== Glyr1 Cytokine-like nuclear factor N-PAC in Mesocricetus auratus ==

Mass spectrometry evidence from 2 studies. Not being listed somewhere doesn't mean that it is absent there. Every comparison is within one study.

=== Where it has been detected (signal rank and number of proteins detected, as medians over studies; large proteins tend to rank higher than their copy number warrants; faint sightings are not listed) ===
  BHK-21 cells [#2000 of 7000 (1 study)]
  inferior colliculus [#2700 of 5000 (1 study)]

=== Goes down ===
  4 °C cold exposure vs 37 °C [hamster BHK-21 fibroblast cells]: 1.3× (n=4)